# Trans-1,2-dihydrobenzene-1,2-diol dehydrogenase (BVRA), Drosophila melanogaster

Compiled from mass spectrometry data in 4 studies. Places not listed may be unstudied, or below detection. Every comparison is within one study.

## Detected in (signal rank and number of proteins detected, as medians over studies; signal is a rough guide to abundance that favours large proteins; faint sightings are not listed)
- head [no. 1400 of 5100 (2 studies, 960 to 1900)]
- larva [no. 2500 of 5000 (1 study)]
- prepupa [no. 3200 of 6900 (1 study)]

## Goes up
- whole third instar Drosophila melanogaster larvae | POLγ exonuclease-deficient mtDNA mutator vs tamas wild-type control | 1.8-fold (n=4)

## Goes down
- Drosophila melanogaster prepupae | Lsp2 knockdown vs control | 1.6-fold (n=6)